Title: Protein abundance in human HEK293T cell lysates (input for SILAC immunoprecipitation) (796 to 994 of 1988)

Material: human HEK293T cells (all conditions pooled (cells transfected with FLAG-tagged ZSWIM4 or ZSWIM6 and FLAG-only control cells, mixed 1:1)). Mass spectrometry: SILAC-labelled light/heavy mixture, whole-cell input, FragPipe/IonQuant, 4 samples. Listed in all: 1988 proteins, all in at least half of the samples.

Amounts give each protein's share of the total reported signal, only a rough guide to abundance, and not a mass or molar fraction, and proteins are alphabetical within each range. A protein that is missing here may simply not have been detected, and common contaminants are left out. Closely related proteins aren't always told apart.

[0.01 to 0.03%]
symbol	description
ABCE1	ATP-binding cassette sub-family E member 1
ACAT2	Acetyl-CoA acetyltransferase, cytosolic
AK6	Adenylate kinase isoenzyme 6
AKAP8L	A-kinase anchor protein 8-like
AKR1C1	Aldo-keto reductase family 1 member C1
ALDH1A1	Aldehyde dehydrogenase 1A1
ALDOC	Fructose-bisphosphate aldolase C
ANXA5	Annexin A5
ANXA6	Annexin A6
APOOL	MICOS complex subunit MIC27
ARFGAP2	ADP-ribosylation factor GTPase-activating protein 2
ARGLU1	Arginine and glutamate-rich protein 1
ARHGAP17	Rho GTPase-activating protein 17
ARL6IP4	ADP-ribosylation factor-like protein 6-interacting protein 4
ASNS	Asparagine synthetase [glutamine-hydrolyzing]
ASRGL1	Isoaspartyl peptidase/L-asparaginase
ATP5PB	ATP synthase peripheral stalk subunit b, mitochondrial
ATP5PO	ATP synthase peripheral stalk subunit OSCP, mitochondrial
ATP6V1G1	V-type proton ATPase subunit G 1
ATXN2	Ataxin-2
BCL2L13	Bcl-2-like protein 13
BLOC1S2	Biogenesis of lysosome-related organelles complex 1 subunit 2
C15orf40	UPF0235 protein C15orf40
CAPZA2	F-actin-capping protein subunit alpha-2
CARS1	Cysteine--tRNA ligase, cytoplasmic
CAT	Catalase
CBX1	Chromobox protein homolog 1
CCS	Copper chaperone for superoxide dismutase
CEP170	Centrosomal protein of 170 kDa
CEP43	Centrosomal protein 43
CHCHD3	MICOS complex subunit MIC19
CHCHD4	Mitochondrial intermembrane space import and assembly protein 40
CHD4	Chromodomain-helicase-DNA-binding protein 4
CKAP4	Cytoskeleton-associated protein 4
CLIP1	CAP-Gly domain-containing linker protein 1
CLTC	Clathrin heavy chain 1
CNOT3	CCR4-NOT transcription complex subunit 3
COL3A1	Collagen alpha-1(III) chain
COLGALT1	Procollagen galactosyltransferase 1
CORO1C	Coronin-1C
CZIB	CXXC motif containing zinc binding protein
DDX21	Nucleolar RNA helicase 2
DDX23	Probable ATP-dependent RNA helicase DDX23
DHX36	ATP-dependent DNA/RNA helicase DHX36
DIS3	Exosome complex exonuclease RRP44
DLD	Dihydrolipoyl dehydrogenase, mitochondrial
DNAJC7	DnaJ homolog subfamily C member 7
EIF2S3	Eukaryotic translation initiation factor 2 subunit 3
EIF3B	Eukaryotic translation initiation factor 3 subunit B
ELOB	Elongin-B
EPB41	Protein 4.1
FAF1	FAS-associated factor 1
FARSA	Phenylalanine--tRNA ligase alpha subunit
FKBP4	Peptidyl-prolyl cis-trans isomerase FKBP4
FKBP5	Peptidyl-prolyl cis-trans isomerase FKBP5
FLYWCH2	FLYWCH family member 2
FOXK1	Forkhead box protein K1
GABARAP	Gamma-aminobutyric acid receptor-associated protein
GAPVD1	GTPase-activating protein and VPS9 domain-containing protein 1
GCN1	Stalled ribosome sensor GCN1
GFM1	Elongation factor G, mitochondrial
GFUS	GDP-L-fucose synthase
GIGYF2	GRB10-interacting GYF protein 2
GINS3	DNA replication complex GINS protein PSF3
GLUL	Glutamine synthetase
GMFB	Glia maturation factor beta
GNPNAT1	Glucosamine 6-phosphate N-acetyltransferase
GOLGB1	Golgin subfamily B member 1
GON7	EKC/KEOPS complex subunit GON7
GOT2	Aspartate aminotransferase, mitochondrial
GPKOW	G-patch domain and KOW motifs-containing protein
GRPEL1	GrpE protein homolog 1, mitochondrial
GRSF1	G-rich sequence factor 1
GSPT1	Eukaryotic peptide chain release factor GTP-binding subunit ERF3A
GTF2F2	General transcription factor IIF subunit 2
H1-10	Histone H1.10
HGS	Hepatocyte growth factor-regulated tyrosine kinase substrate
HIBCH	3-hydroxyisobutyryl-CoA hydrolase, mitochondrial
HMOX2	Heme oxygenase 2
IPO9	Importin-9
ISOC1	Isochorismatase domain-containing protein 1
KGD4	Alpha-ketoglutarate dehydrogenase component 4
KLC1	Kinesin light chain 1
LAMTOR3	Ragulator complex protein LAMTOR3
LARP4	La-related protein 4
LIMD1	LIM domain-containing protein 1
LMAN1	Protein ERGIC-53
LRPAP1	Alpha-2-macroglobulin receptor-associated protein
MAGOHB	Protein mago nashi homolog 2
MAP2K1	Dual specificity mitogen-activated protein kinase kinase 1
MAVS	Mitochondrial antiviral-signaling protein
MAX	Protein max
MCCC2	Methylcrotonoyl-CoA carboxylase beta chain, mitochondrial
METTL3	N(6)-adenosine-methyltransferase catalytic subunit METTL3
MFAP1	Microfibrillar-associated protein 1
MIA3	Transport and Golgi organization protein 1 homolog
MRPL41	Large ribosomal subunit protein mL41
MRPL49	Large ribosomal subunit protein mL49
MRPS31	Small ribosomal subunit protein mS31
MRPS34	Small ribosomal subunit protein mS34
MRPS35	Small ribosomal subunit protein mS35
MSH6	DNA mismatch repair protein Msh6
MYH14	Myosin-14
MYL6B	Myosin light chain 6B
NAA10	N-alpha-acetyltransferase 10
NCAPD2	Condensin complex subunit 1
NDUFA5	NADH dehydrogenase [ubiquinone] 1 alpha subcomplex subunit 5
NDUFA7	NADH dehydrogenase [ubiquinone] 1 alpha subcomplex subunit 7
NECAP2	Adaptin ear-binding coat-associated protein 2
NEDD8	Ubiquitin-like protein NEDD8
NEMF	Ribosome quality control complex subunit NEMF
NOSIP	Nitric oxide synthase-interacting protein
NSDHL	Sterol-4-alpha-carboxylate 3-dehydrogenase, decarboxylating
NUDT21	Cleavage and polyadenylation specificity factor subunit 5
OSGEP	tRNA N6-adenosine threonylcarbamoyltransferase
OXCT1	Succinyl-CoA:3-ketoacid coenzyme A transferase 1, mitochondrial
PBK	Lymphokine-activated killer T-cell-originated protein kinase
PDAP1	28 kDa heat- and acid-stable phosphoprotein
PDXDC1	Pyridoxal-dependent decarboxylase domain-containing protein 1
PHAX	Phosphorylated adapter RNA export protein
PICALM	Phosphatidylinositol-binding clathrin assembly protein
PITPNA	Phosphatidylinositol transfer protein alpha isoform
PITPNB	Phosphatidylinositol transfer protein beta isoform
PKN2	Serine/threonine-protein kinase N2
PPFIA1	Liprin-alpha-1
PPID	Peptidyl-prolyl cis-trans isomerase D
PPP2CB	Serine/threonine-protein phosphatase 2A catalytic subunit beta isoform
PPP6R3	Serine/threonine-protein phosphatase 6 regulatory subunit 3
PRDX3	Thioredoxin-dependent peroxide reductase, mitochondrial
PSMB2	Proteasome subunit beta type-2
PSMC5	26S proteasome regulatory subunit 8
PSMD7	26S proteasome non-ATPase regulatory subunit 7
PTGES3	Prostaglandin E synthase 3
QDPR	Dihydropteridine reductase
RABEP1	Rab GTPase-binding effector protein 1
RACK1	Small ribosomal subunit protein RACK1
RBM10	RNA-binding protein 10
RBM26	RNA-binding protein 26
RGS10	Regulator of G-protein signaling 10
RIDA	2-iminobutanoate/2-iminopropanoate deaminase
RIF1	Telomere-associated protein RIF1
RIOK1	Serine/threonine-protein kinase RIO1
RNASEH2A	Ribonuclease H2 subunit A
ROCK1	Rho-associated protein kinase 1
RPL15	Large ribosomal subunit protein eL15
RPRD1A	Regulation of nuclear pre-mRNA domain-containing protein 1A
RPRD2	Regulation of nuclear pre-mRNA domain-containing protein 2
RPS13	Small ribosomal subunit protein uS15
RPS27	Small ribosomal subunit protein eS27
RPS27L	Ribosomal protein eS27-like
RTN4	Reticulon-4
SAFB	Scaffold attachment factor B1
SAP30BP	SAP30-binding protein
SART1	U4/U6.U5 tri-snRNP-associated protein 1
SCRN1	Secernin-1
SDF4	45 kDa calcium-binding protein
SEC23IP	SEC23-interacting protein
SERPINF1	Pigment epithelium-derived factor
SETD7	Histone-lysine N-methyltransferase SETD7
SF3B1	Splicing factor 3B subunit 1
SKIC8	Superkiller complex protein 8
SLC38A2	Sodium-coupled neutral amino acid symporter 2
SLIRP	SRA stem-loop-interacting RNA-binding protein, mitochondrial
SMARCAD1	SWI/SNF-related matrix-associated actin-dependent regulator of chromatin subfamily A containing DEAD/H box 1
SMC3	Structural maintenance of chromosomes protein 3
SNCB	Beta-synuclein
SNCG	Gamma-synuclein
SNX12	Sorting nexin-12
SPC24	Kinetochore protein Spc24
SRP54	Signal recognition particle subunit SRP54
SRPK1	SRSF protein kinase 1
SRSF6	Serine/arginine-rich splicing factor 6
STAM	Signal transducing adapter molecule 1
STAMBP	STAM-binding protein
STX4	Syntaxin-4
SUPT6H	Transcription elongation factor SPT6
TBCB	Tubulin-folding cofactor B
TBCE	Tubulin-specific chaperone E
THRAP3	Thyroid hormone receptor-associated protein 3
TIPIN	TIMELESS-interacting protein
TOM1	Target of Myb1 membrane trafficking protein
TP53BP1	TP53-binding protein 1
TPD52L1	Tumor protein D53
TPT1	Translationally-controlled tumor protein
TRA2B	Transformer-2 protein homolog beta
TRAP1	Heat shock protein 75 kDa, mitochondrial
TUFM	Elongation factor Tu, mitochondrial
TXN2	Thioredoxin, mitochondrial
UBE2V2	Ubiquitin-conjugating enzyme E2 variant 2
UBXN7	UBX domain-containing protein 7
UCHL3	Ubiquitin carboxyl-terminal hydrolase isozyme L3
UNC45A	Protein unc-45 homolog A
USP5	Ubiquitin carboxyl-terminal hydrolase 5
VAMP8	Vesicle-associated membrane protein 8
VPS26A	Vacuolar protein sorting-associated protein 26A
ZC3H11A	Zinc finger CCCH domain-containing protein 11A
ZC3H4	Zinc finger CCCH domain-containing protein 4
ZCCHC8	Zinc finger CCHC domain-containing protein 8
ZNF622	Cytoplasmic 60S subunit biogenesis factor ZNF622